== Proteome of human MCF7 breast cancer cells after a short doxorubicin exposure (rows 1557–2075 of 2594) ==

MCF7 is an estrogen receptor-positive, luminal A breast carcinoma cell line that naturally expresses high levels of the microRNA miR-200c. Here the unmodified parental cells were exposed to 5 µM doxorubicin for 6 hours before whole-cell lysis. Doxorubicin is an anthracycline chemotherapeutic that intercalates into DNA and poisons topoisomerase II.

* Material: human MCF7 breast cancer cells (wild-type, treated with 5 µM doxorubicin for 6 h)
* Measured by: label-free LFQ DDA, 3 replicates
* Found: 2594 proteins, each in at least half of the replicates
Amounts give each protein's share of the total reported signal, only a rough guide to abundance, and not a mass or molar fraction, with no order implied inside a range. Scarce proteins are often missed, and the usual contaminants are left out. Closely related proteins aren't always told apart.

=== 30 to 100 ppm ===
* AAMP, Angio-associated migratory cell protein
* ABAT, 4-aminobutyrate aminotransferase, mitochondrial
* ABHD14B, Putative protein-lysine deacylase ABHD14B
* ABI1, Abl interactor 1
* ABRACL, Costars family protein ABRACL
* ACADSB, Short/branched chain specific acyl-CoA dehydrogenase, mitochondrial
* ACOT13, Acyl-coenzyme A thioesterase 13
* AGFG1, Arf-GAP domain and FG repeat-containing protein 1
* AKR1C3, Aldo-keto reductase family 1 member C3
* ALAD, Delta-aminolevulinic acid dehydratase
* ALDH1B1, Aldehyde dehydrogenase X, mitochondrial
* AP1M1, AP-1 complex subunit mu-1
* AP2S1, AP-2 complex subunit sigma
* AP3M1, AP-3 complex subunit mu-1
* ARHGEF16, Rho guanine nucleotide exchange factor 16
* ARL6IP5, PRA1 family protein 3
* ATAD3A, ATPase family AAA domain-containing protein 3A
* ATG4B, Cysteine protease ATG4B
* ATG7, Ubiquitin-like modifier-activating enzyme ATG7
* ATP1B1, Sodium/potassium-transporting ATPase subunit beta-1
* ATP1B3, Sodium/potassium-transporting ATPase subunit beta-3
* ATP2A3, Sarcoplasmic/endoplasmic reticulum calcium ATPase 3
* ATP5F1EP2/ATP5F1E, ATP synthase subunit epsilon-like protein, mitochondrial
* ATP5MF, ATP synthase F(0) complex subunit f, mitochondrial
* ATP5MG, ATP synthase F(0) complex subunit g, mitochondrial
* ATP6V0D1, V-type proton ATPase subunit d 1
* ATP6V1G1/ATP6V1G2, V-type proton ATPase subunit G 1
* BACC1, BPTF-associated chromatin complex component 1
* BCAM, Basal cell adhesion molecule
* BRAT1, Integrator complex assembly factor BRAT1
* BRK1, Protein BRICK1
* C11orf98, Uncharacterized protein C11orf98
* C12orf57, Protein C10
* CCAR1, Cell division cycle and apoptosis regulator protein 1
* CCDC124, Coiled-coil domain-containing protein 124
* CCS, Copper chaperone for superoxide dismutase
* CD2AP, CD2-associated protein
* CD44, CD44 antigen
* CD59, CD59 glycoprotein
* CDK2, Cyclin-dependent kinase 2
* CDK4, Cyclin-dependent kinase 4
* CDKN2AIPNL, CDKN2AIP N-terminal-like protein
* CEP164, Centrosomal protein of 164 kDa
* CHCHD2/CHCHD2P9, Coiled-coil-helix-coiled-coil-helix domain-containing protein 2
* CHLSN, Protein cholesin
* CHMP2A, Charged multivesicular body protein 2a
* CHTOP, Chromatin target of PRMT1 protein
* CIAPIN1, Anamorsin
* CLU, Clusterin
* COG7, Conserved oligomeric Golgi complex subunit 7
* COPS9, COP9 signalosome complex subunit 9
* COTL1, Coactosin-like protein
* CPSF1, Cleavage and polyadenylation specificity factor subunit 1
* CPSF3, Cleavage and polyadenylation specificity factor subunit 3
* CPT2, Carnitine O-palmitoyltransferase 2, mitochondrial
* CSTB, Cystatin-B
* CSTF1, Cleavage stimulation factor subunit 1
* CTBP2, C-terminal-binding protein 2
* CTSA, Lysosomal protective protein
* CUL2, Cullin-2
* CYB5B, Cytochrome b5 type B
* CYB5R1, NADH-cytochrome b5 reductase 1
* CYB5R3, NADH-cytochrome b5 reductase 3
* DCAF7, DDB1- and CUL4-associated factor 7
* DCPS, m7GpppX diphosphatase
* DCUN1D1, DCN1-like protein 1
* DDX24, ATP-dependent RNA helicase DDX24
* DHX36, ATP-dependent DNA/RNA helicase DHX36
* DIP2B, Disco-interacting protein 2 homolog B
* DLG1, Disks large homolog 1
* EBNA1BP2, Probable rRNA-processing protein EBP2
* EEF1E1, Eukaryotic translation elongation factor 1 epsilon-1
* EIF2AK2, Interferon-induced, double-stranded RNA-activated protein kinase
* EIF2B3, Translation initiation factor eIF2B subunit gamma
* EIF3J, Eukaryotic translation initiation factor 3 subunit J
* ENO2, Gamma-enolase
* ENY2, Transcription and mRNA export factor ENY2
* EPB41L2, Band 4.1-like protein 2
* ESRP2, Epithelial splicing regulatory protein 2
* ESYT2, Extended synaptotagmin-2
* F11R, Junctional adhesion molecule A
* FAH, Fumarylacetoacetase
* FAM184B, Protein FAM184B
* FAM91A1, Protein FAM91A1
* FDFT1, Squalene synthase
* FERMT2, Fermitin family homolog 2
* FIP1L1, Pre-mRNA 3'-end-processing factor FIP1
* FKBP15, FK506-binding protein 15
* FKBP2, Peptidyl-prolyl cis-trans isomerase FKBP2
* FLOT1, Flotillin-1
* FLYWCH2, FLYWCH family member 2
* FSCN1, Fascin
* FXR2, RNA-binding protein FXR2
* GABARAPL2, Gamma-aminobutyric acid receptor-associated protein-like 2
* GBE1, 1,4-alpha-glucan-branching enzyme
* GCLC, Glutamate--cysteine ligase catalytic subunit
* GLG1, Golgi apparatus protein 1
* GLS, Glutaminase kidney isoform, mitochondrial
* GLUL, Glutamine synthetase
* GLYR1, Cytokine-like nuclear factor N-PAC
* GMDS, GDP-mannose 4,6 dehydratase
* GMFB, Glia maturation factor beta
* GMPPB, Mannose-1-phosphate guanylyltransferase catalytic subunit beta
* GNA13, Guanine nucleotide-binding protein subunit alpha-13
* GNG10, Guanine nucleotide-binding protein G(I)/G(S)/G(O) subunit gamma-10
* GNPDA1, Glucosamine-6-phosphate deaminase 1
* GOLGA2, Golgin subfamily A member 2
* GRN, Progranulin
* GSK3B, Glycogen synthase kinase-3 beta
* GSTK1, Glutathione S-transferase kappa 1
* GSTZ1, Maleylacetoacetate isomerase
* GTF3C1, General transcription factor 3C polypeptide 1
* GTF3C5, General transcription factor 3C polypeptide 5
* GYG1, Glycogenin-1
* GYS1, Glycogen [starch] synthase, muscle
* HAGH, Hydroxyacylglutathione hydrolase, mitochondrial
* HBS1L, HBS1-like protein
* HGH1, Protein HGH1 homolog
* HID1, Protein HID1
* HM13, Signal peptide peptidase
* HMBS, Porphobilinogen deaminase
* HSPA14, Heat shock 70 kDa protein 14
* IDH3G, Isocitrate dehydrogenase [NAD] subunit gamma, mitochondrial
* IGSF1, Immunoglobulin superfamily member 1
* IRGQ, Immunity-related GTPase family Q protein
* IRS1, Insulin receptor substrate 1
* KGD4, Alpha-ketoglutarate dehydrogenase component 4
* KIF22, Kinesin-like protein KIF22
* KIFBP, KIF-binding protein
* KRAS, GTPase KRas
* LAMTOR1, Ragulator complex protein LAMTOR1
* LAMTOR5, Ragulator complex protein LAMTOR5
* LARP4, La-related protein 4
* LAS1L, Ribosomal biogenesis protein LAS1L
* LPP, Lipoma-preferred partner
* LSG1, Large subunit GTPase 1 homolog
* LSM2, U6 snRNA-associated Sm-like protein LSm2
* LSM6, U6 snRNA-associated Sm-like protein LSm6
* M6PR, Cation-dependent mannose-6-phosphate receptor
* MAPK14, Mitogen-activated protein kinase 14
* MAT2B, Methionine adenosyltransferase 2 subunit beta
* MEMO1, Protein MEMO1
* MLPH, Melanophilin
* MMUT, Methylmalonyl-CoA mutase, mitochondrial
* MOB4, MOB-like protein phocein
* MPST, 3-mercaptopyruvate sulfurtransferase
* MRI1, Methylthioribose-1-phosphate isomerase
* MRPL15, Large ribosomal subunit protein uL15m
* MRPL16, Large ribosomal subunit protein uL16m
* MRPL37, Large ribosomal subunit protein mL37
* MRPL4, Large ribosomal subunit protein uL4m
* MRPL46, Large ribosomal subunit protein mL46
* MRPS2, Small ribosomal subunit protein uS2m
* MRPS27, Small ribosomal subunit protein mS27
* MRPS9, Small ribosomal subunit protein uS9m
* MRRF, Ribosome-recycling factor, mitochondrial
* MYEF2, Myelin expression factor 2
* MYO5C, Unconventional myosin-Vc
* NACC1, Nucleus accumbens-associated protein 1
* NAPG, Gamma-soluble NSF attachment protein
* NCAM2, Neural cell adhesion molecule 2
* NCAPH, Condensin complex subunit 2
* NCBP2, Nuclear cap-binding protein subunit 2
* NCOA5, Nuclear receptor coactivator 5
* NDUFA13, NADH dehydrogenase [ubiquinone] 1 alpha subcomplex subunit 13
* NDUFA5, NADH dehydrogenase [ubiquinone] 1 alpha subcomplex subunit 5
* NDUFB9, NADH dehydrogenase [ubiquinone] 1 beta subcomplex subunit 9
* NELFA, Negative elongation factor A
* NELFE, Negative elongation factor E
* NHP2, H/ACA ribonucleoprotein complex subunit 2
* NIPSNAP2, Protein NipSnap homolog 2
* NOL3, Nucleolar protein 3
* NOP16, Nucleolar protein 16
* NOSIP, Nitric oxide synthase-interacting protein
* NRDC, Nardilysin
* NUP155, Nuclear pore complex protein Nup155
* NUP205, Nuclear pore complex protein Nup205
* NUP210, Nuclear pore membrane glycoprotein 210
* NXF1, Nuclear RNA export factor 1
* OGA, Protein O-GlcNAcase
* OTUD6B, Deubiquitinase OTUD6B
* PABPC4, Polyadenylate-binding protein 4
* PAFAH1B1, Platelet-activating factor acetylhydrolase IB subunit beta
* PCLAF, PCNA-associated factor
* PCP4, Calmodulin regulator protein PCP4
* PDE12, 2',5'-phosphodiesterase 12
* PIN1, Peptidyl-prolyl cis-trans isomerase NIMA-interacting 1
* PIP4K2A, Phosphatidylinositol 5-phosphate 4-kinase type-2 alpha
* PIR, Pirin
* PLCG1, 1-phosphatidylinositol 4,5-bisphosphate phosphodiesterase gamma-1
* PLOD3, Multifunctional procollagen lysine hydroxylase and glycosyltransferase LH3
* PMM2, Phosphomannomutase 2
* POLDIP2, Polymerase delta-interacting protein 2
* POLE3, DNA polymerase epsilon subunit 3
* PPIL3, Peptidyl-prolyl cis-trans isomerase-like 3
* PPM1H, Protein phosphatase 1H
* PPP2R5E, Serine/threonine-protein phosphatase 2A 56 kDa regulatory subunit epsilon isoform
* PPP4C, Serine/threonine-protein phosphatase 4 catalytic subunit
* PPP4R3A, Serine/threonine-protein phosphatase 4 regulatory subunit 3A
* PPT1, Palmitoyl-protein thioesterase 1
* PQBP1, Polyglutamine-binding protein 1
* PRKAA1, 5'-AMP-activated protein kinase catalytic subunit alpha-1
* PRKRA, Interferon-inducible double-stranded RNA-dependent protein kinase activator A
* PRP4K, Serine/threonine-protein kinase PRP4 homolog
* PRPS1, Ribose-phosphate pyrophosphokinase 1
* PRPSAP1, Phosphoribosyl pyrophosphate synthase-associated protein 1
* PSMG2, Proteasome assembly chaperone 2
* PSPH, Phosphoserine phosphatase
* PTCD3, Small ribosomal subunit protein mS39
* PTGR1, Prostaglandin reductase 1
* PXN, Paxillin
* QNG1, Queuosine 5'-phosphate N-glycosylase/hydrolase
* QTRT1, Queuine tRNA-ribosyltransferase catalytic subunit 1
* RAB21, Ras-related protein Rab-21
* RAB22A, Ras-related protein Rab-22A
* RAB8A, Ras-related protein Rab-8A
* RABL6, Rab-like protein 6
* RANBP2, E3 SUMO-protein ligase RanBP2
* RAP2C, Ras-related protein Rap-2c
* RAVER1, Ribonucleoprotein PTB-binding 1
* RBM10, RNA-binding protein 10
* RECQL, ATP-dependent DNA helicase Q1
* REEP5, Receptor expression-enhancing protein 5
* RELA, Transcription factor p65
* RFC2, Replication factor C subunit 2
* RFC3, Replication factor C subunit 3
* RPAP3, RNA polymerase II-associated protein 3
* RPF2, Ribosome production factor 2 homolog
* RPL37A, Large ribosomal subunit protein eL43
* RPRD1B, Regulation of nuclear pre-mRNA domain-containing protein 1B
* RRM2B, Ribonucleoside-diphosphate reductase subunit M2 B
* RRS1, Ribosome biogenesis regulatory protein homolog
* RTF2, Replication termination factor 2
* SARS2, Serine--tRNA ligase, mitochondrial
* SCAMP1, Secretory carrier-associated membrane protein 1
* SCARB2, Lysosome membrane protein 2
* SDSL, Serine dehydratase-like
* SEC11A, Signal peptidase complex catalytic subunit SEC11A
* SEC23IP, SEC23-interacting protein
* SEC24A, Protein transport protein Sec24A
* SEC61A1, Protein transport protein Sec61 subunit alpha isoform 1
* SEC61B, Protein transport protein Sec61 subunit beta
* SEH1L, Nucleoporin SEH1
* SETD3, Actin-histidine N-methyltransferase
* SF3B6, Splicing factor 3B subunit 6
* SH3GL1, Endophilin-A2
* SIN3A, Paired amphipathic helix protein Sin3a
* SLC25A1, Tricarboxylate transport protein, mitochondrial
* SMARCB1, SWI/SNF-related matrix-associated actin-dependent regulator of chromatin subfamily B member 1
* SNAP29, Synaptosomal-associated protein 29
* SNRNP40, U5 small nuclear ribonucleoprotein 40 kDa protein
* SNRPG/SNRPGP15, Small nuclear ribonucleoprotein G
* SON, Protein SON
* SPAG9, C-Jun-amino-terminal kinase-interacting protein 4
* SPATS2L, SPATS2-like protein
* SPC24, Kinetochore protein Spc24
* SPCS2, Signal peptidase complex subunit 2
* SPINT2, Kunitz-type protease inhibitor 2
* SPRYD4, SPRY domain-containing protein 4
* SRRM1, Serine/arginine repetitive matrix protein 1
* SSH3, Protein phosphatase Slingshot homolog 3
* STAM2, Signal transducing adapter molecule 2
* STAT3, Signal transducer and activator of transcription 3
* STT3B, Dolichyl-diphosphooligosaccharide--protein glycosyltransferase subunit STT3B
* STX4, Syntaxin-4
* SUMF2, Inactive C-alpha-formylglycine-generating enzyme 2
* SUPT5H, Transcription elongation factor SPT5
* SYTL2, Synaptotagmin-like protein 2
* TACSTD2, Tumor-associated calcium signal transducer 2
* TAX1BP3, Tax1-binding protein 3
* TBL2, Transducin beta-like protein 2
* TFAM, Transcription factor A, mitochondrial
* THBS1, Thrombospondin-1
* THOC2, THO complex subunit 2
* TIGAR, Fructose-2,6-bisphosphatase TIGAR
* TIMM13, Mitochondrial import inner membrane translocase subunit Tim13
* TIMM8A, Mitochondrial import inner membrane translocase subunit Tim8 A
* TJP2, Tight junction protein 2
* TMED7, Transmembrane emp24 domain-containing protein 7
* TOR1AIP1, Torsin-1A-interacting protein 1
* TRA2A, Transformer-2 protein homolog alpha
* TRAPPC3, Trafficking protein particle complex subunit 3
* TSG101, Tumor susceptibility gene 101 protein
* TUBG1/TUBG2, Tubulin gamma-1 chain
* UBE4A, Ubiquitin conjugation factor E4 A
* UCHL3, Ubiquitin carboxyl-terminal hydrolase isozyme L3
* UFD1, Ubiquitin recognition factor in ER-associated degradation protein 1
* UHRF1, E3 ubiquitin-protein ligase UHRF1
* VPS45, Vacuolar protein sorting-associated protein 45
* VPS4A, Vacuolar protein sorting-associated protein 4A
* WDR18, WD repeat-containing protein 18
* WRNIP1, ATPase WRNIP1
* XPNPEP1, Xaa-Pro aminopeptidase 1
* YTHDF3, YTH domain-containing family protein 3
* ZC3H14, Zinc finger CCCH domain-containing protein 14
* ZMPSTE24, CAAX prenyl protease 1 homolog
* ZNF207, BUB3-interacting and GLEBS motif-containing protein ZNF207

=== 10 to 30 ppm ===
* ABCF3, ATP-binding cassette sub-family F member 3
* ACACA, Acetyl-CoA carboxylase 1
* ADSL, Adenylosuccinate lyase
* AKAP8, A-kinase anchor protein 8
* ALDH3A2, Aldehyde dehydrogenase family 3 member A2
* ANP32E, Acidic leucine-rich nuclear phosphoprotein 32 family member E
* AP1G2, AP-1 complex subunit gamma-like 2
* AP2A2, AP-2 complex subunit alpha-2
* ARL8B, ADP-ribosylation factor-like protein 8B
* ARMC6, Armadillo repeat-containing protein 6
* ARPP19, cAMP-regulated phosphoprotein 19
* ASPSCR1, Tether containing UBX domain for GLUT4
* ATP5ME, ATP synthase F(0) complex subunit e, mitochondrial
* ATP6V1H, V-type proton ATPase subunit H
* BCCIP, BRCA2 and CDKN1A-interacting protein
* BROX, BRO1 domain-containing protein BROX
* BUD31, Protein BUD31 homolog
* C9orf78, Splicing factor C9orf78
* CAB39, Calcium-binding protein 39
* CCDC22, Coiled-coil domain-containing protein 22
* CCDC86, Coiled-coil domain-containing protein 86
* CDC73, Parafibromin
* CDK11B/CDK11A, Cyclin-dependent kinase 11B
* CFDP1, Craniofacial development protein 1
* CHMP2B, Charged multivesicular body protein 2b
* CHMP3, Charged multivesicular body protein 3
* CHORDC1, Cysteine and histidine-rich domain-containing protein 1
* CKS1B, Cyclin-dependent kinases regulatory subunit 1
* CORO7, Coronin-7
* COX6A1, Cytochrome c oxidase subunit 6A1, mitochondrial
* COX7A2L, Cytochrome c oxidase subunit 7A2-like, mitochondrial
* CSNK2A2, Casein kinase II subunit alpha'
* CSTF3, Cleavage stimulation factor subunit 3
* CTNNBL1, Beta-catenin-like protein 1
* CUX1, Homeobox protein cut-like 1
* CYP51A1, Lanosterol 14-alpha demethylase
* CZIB, CXXC motif containing zinc binding protein
* DAD1, Dolichyl-diphosphooligosaccharide--protein glycosyltransferase subunit DAD1
* DDB2, DNA damage-binding protein 2
* DDRGK1, DDRGK domain-containing protein 1
* DDX54, ATP-dependent RNA helicase DDX54
* DERL1, Derlin-1
* DFFA, DNA fragmentation factor subunit alpha
* DHCR24, Delta(24)-sterol reductase
* DHX30, ATP-dependent RNA helicase DHX30
* DNAJA3, DnaJ homolog subfamily A member 3, mitochondrial
* DNAJC2, DnaJ homolog subfamily C member 2
* DNASE2, Deoxyribonuclease-2-alpha
* DPP7, Dipeptidyl peptidase 2
* DUSP3, Dual specificity protein phosphatase 3
* EIF4A2, Eukaryotic initiation factor 4A-II
* ELP2, Elongator complex protein 2
* EMC8, ER membrane protein complex subunit 8
* EMG1, Ribosomal RNA small subunit methyltransferase NEP1
* EXOC1, Exocyst complex component 1
* EXOSC7, Exosome complex component RRP42
* EXOSC9, Exosome complex component RRP45
* FAM98A, Protein FAM98A
* FANCI, Fanconi anemia group I protein
* FBXO22, F-box only protein 22
* FKBP5, Peptidyl-prolyl cis-trans isomerase FKBP5
* GBF1, Golgi-specific brefeldin A-resistance guanine nucleotide exchange factor 1
* GLRX5, Glutaredoxin-related protein 5, mitochondrial
* GMPPA, Mannose-1-phosphate guanylyltransferase regulatory subunit alpha
* GMPR2, GMP reductase 2
* GRHL2, Grainyhead-like protein 2 homolog
* GSK3A, Glycogen synthase kinase-3 alpha
* GTF3C3, General transcription factor 3C polypeptide 3
* GTF3C4, General transcription factor 3C polypeptide 4
* HACD3, Very-long-chain (3R)-3-hydroxyacyl-CoA dehydratase 3
* HARS2, Histidine--tRNA ligase, mitochondrial
* HAX1, HCLS1-associated protein X-1
* HDGFL2, Hepatoma-derived growth factor-related protein 2
* HLA-C, HLA class I histocompatibility antigen, C alpha chain
* HMOX2, Heme oxygenase 2
* HSDL1, Inactive hydroxysteroid dehydrogenase-like protein 1
* HTATIP2, Protein HTATIP2
* IFI30, Gamma-interferon-inducible lysosomal thiol reductase
* ILKAP, Integrin-linked kinase-associated serine/threonine phosphatase 2C
* INTS1, Integrator complex subunit 1
* INTS3, Integrator complex subunit 3
* IRF2BPL, Probable E3 ubiquitin-protein ligase IRF2BPL
* KDM2A, Lysine-specific demethylase 2A
* KTN1, Kinectin
* LACTB2, Endoribonuclease LACTB2
* LARP4B, La-related protein 4B
* LCMT1, Leucine carboxyl methyltransferase 1
* LCP1, Plastin-2
* LMAN1, Protein ERGIC-53
* LSM14A, Protein LSM14 homolog A
* LUC7L, Putative RNA-binding protein Luc7-like 1
* MACROH2A2, Core histone macro-H2A.2
* MARK2, Serine/threonine-protein kinase MARK2
* MBNL1, Muscleblind-like protein 1
* MDK, Midkine
* MRE11, Double-strand break repair protein MRE11
* MRFAP1, MORF4 family-associated protein 1
* MRPL1, Large ribosomal subunit protein uL1m
* MRPL11, Large ribosomal subunit protein uL11m
* MRPL45, Large ribosomal subunit protein mL45
* MRPL49, Large ribosomal subunit protein mL49
* MRPS16, Small ribosomal subunit protein bS16m
* MRPS18B, Small ribosomal subunit protein mS40
* MTA1, Metastasis-associated protein MTA1
* MTX2, Metaxin-2
* NAGLU, Alpha-N-acetylglucosaminidase
* NCAPG, Condensin complex subunit 3
* NDUFA12, NADH dehydrogenase [ubiquinone] 1 alpha subcomplex subunit 12
* NDUFB3, NADH dehydrogenase [ubiquinone] 1 beta subcomplex subunit 3
* NDUFB4, NADH dehydrogenase [ubiquinone] 1 beta subcomplex subunit 4
* NDUFS8, NADH dehydrogenase [ubiquinone] iron-sulfur protein 8, mitochondrial
* NELFCD, Negative elongation factor C/D
* NENF, Neudesin
* NOP10, H/ACA ribonucleoprotein complex subunit 3
* NR2C2AP, Nuclear receptor 2C2-associated protein
* NUP107, Nuclear pore complex protein Nup107
* NUP153, Nuclear pore complex protein Nup153
* NUP160, Nuclear pore complex protein Nup160
* NUP37, Nucleoporin Nup37
* NUP62, Nuclear pore glycoprotein p62
* OCIAD1, OCIA domain-containing protein 1
* OSBP, Oxysterol-binding protein 1
* PAF1, RNA polymerase II-associated factor 1 homolog
* PAIP2, Polyadenylate-binding protein-interacting protein 2
* PARN, Poly(A)-specific ribonuclease PARN
* PAXX, Protein PAXX
* PEF1, Peflin
* PGRMC2, Membrane-associated progesterone receptor component 2
* PICALM, Phosphatidylinositol-binding clathrin assembly protein
* PLCB3, 1-phosphatidylinositol 4,5-bisphosphate phosphodiesterase beta-3
* PLOD2, Procollagen-lysine,2-oxoglutarate 5-dioxygenase 2
* POLE4, DNA polymerase epsilon subunit 4
* POLR2B, DNA-directed RNA polymerase II subunit RPB2
* PPIC, Peptidyl-prolyl cis-trans isomerase C
* PPID, Peptidyl-prolyl cis-trans isomerase D
* PPIH, Peptidyl-prolyl cis-trans isomerase H
* PPM1A, Protein phosphatase 1A
* PPP1R13L, RelA-associated inhibitor
* PPP1R2/PPP1R2B, Protein phosphatase inhibitor 2
* PPP4R2, Serine/threonine-protein phosphatase 4 regulatory subunit 2
* PRC1, Protein regulator of cytokinesis 1
* PREX1, Phosphatidylinositol 3,4,5-trisphosphate-dependent Rac exchanger 1 protein
* PRPF38B, Pre-mRNA-splicing factor 38B
* PRRC2A, Protein PRRC2A
* PSMD10, 26S proteasome non-ATPase regulatory subunit 10
* PSMG1, Proteasome assembly chaperone 1
* PTPRF, Receptor-type tyrosine-protein phosphatase F
* PUDP, Pseudouridine-5'-phosphatase
* PUM3, Pumilio homolog 3
* PURA, Transcriptional activator protein Pur-alpha
* PUS1, Pseudouridylate synthase 1 homolog
* PYCR2, Pyrroline-5-carboxylate reductase 2
* PYGL, Glycogen phosphorylase, liver form
* RAB11FIP1, Rab11 family-interacting protein 1
* RAB25, Ras-related protein Rab-25
* RABL3, Rab-like protein 3
* RAD50, DNA repair protein RAD50
* RALB, Ras-related protein Ral-B
* RB1, Retinoblastoma-associated protein
* RBM28, RNA-binding protein 28
* RDH11, Retinol dehydrogenase 11
* RFC4, Replication factor C subunit 4
* RFC5, Replication factor C subunit 5
* RNF114, E3 ubiquitin-protein ligase RNF114
* RPRD2, Regulation of nuclear pre-mRNA domain-containing protein 2
* RRP1, Ribosomal RNA processing protein 1 homolog A
* S100A6, Protein S100-A6
* SAR1B, Small COPII coat GTPase SAR1B
* SDHB, Succinate dehydrogenase [ubiquinone] iron-sulfur subunit, mitochondrial
* SEC24D, Protein transport protein Sec24D
* SLC12A2, Solute carrier family 12 member 2
* SLC27A3, Long-chain fatty acid transport protein 3
* SLC7A2, Cationic amino acid transporter 2
* SLTM, SAFB-like transcription modulator
* SMARCE1, SWI/SNF-related matrix-associated actin-dependent regulator of chromatin subfamily E member 1
* SRP19, Signal recognition particle 19 kDa protein
* SRSF11, Serine/arginine-rich splicing factor 11
* SSR1, Translocon-associated protein subunit alpha
* STAMBP, STAM-binding protein
* SUGP2, SURP and G-patch domain-containing protein 2
* SYMPK, Symplekin
* SYNGR2, Synaptogyrin-2
* TARS2, Threonine--tRNA ligase, mitochondrial
* TBCC, Tubulin-specific chaperone C
* TBCE, Tubulin-specific chaperone E
* TBL3, Transducin beta-like protein 3
* TCEAL3/TCEAL5/TCEAL6, Transcription elongation factor A protein-like 3
* TEX10, Testis-expressed protein 10
* THUMPD3, tRNA (guanine(6)-N(2))-methyltransferase THUMP3
* TIMM50, Mitochondrial import inner membrane translocase subunit TIM50
* TIMM9, Mitochondrial import inner membrane translocase subunit Tim9
* TIPRL, TIP41-like protein
* TLE3, Transducin-like enhancer protein 3
* TMA7, Translation machinery-associated protein 7
* TOMM40, Mitochondrial import receptor subunit TOM40 homolog
* TPP1, Tripeptidyl-peptidase 1
* TRIM16, Tripartite motif-containing protein 16
* TRPS1, Zinc finger transcription factor Trps1
* TSC22D1, TSC22 domain family protein 1
* TSR1, Pre-rRNA-processing protein TSR1 homolog
* TSTD1, Thiosulfate:glutathione sulfurtransferase
* TUBB2A, Tubulin beta-2A chain
* UBE2C, Ubiquitin-conjugating enzyme E2 C
* UBFD1, Ubiquitin domain-containing protein UBFD1
* UBR5, E3 ubiquitin-protein ligase UBR5
* UBR7, Putative E3 ubiquitin-protein ligase UBR7
* UBXN7, UBX domain-containing protein 7
* UFC1, Ubiquitin-fold modifier-conjugating enzyme 1
* UROD, Uroporphyrinogen decarboxylase
* USP9X, Ubiquitin carboxyl-terminal hydrolase 9X
* VAMP3/VAMP2, Vesicle-associated membrane protein 3
* VAPA, Vesicle-associated membrane protein-associated protein A
* VAV2, Guanine nucleotide exchange factor VAV2
* WASF2, Actin-binding protein WASF2
* WDHD1, WD repeat and HMG-box DNA-binding protein 1
* WDR43, WD repeat-containing protein 43
* WDR82, WD repeat-containing protein 82
* XRCC1, DNA repair protein XRCC1
* YBX2, Y-box-binding protein 2
* YTHDF2, YTH domain-containing family protein 2
* ZNF217, Zinc finger protein 217
* ZNF326, DBIRD complex subunit ZNF326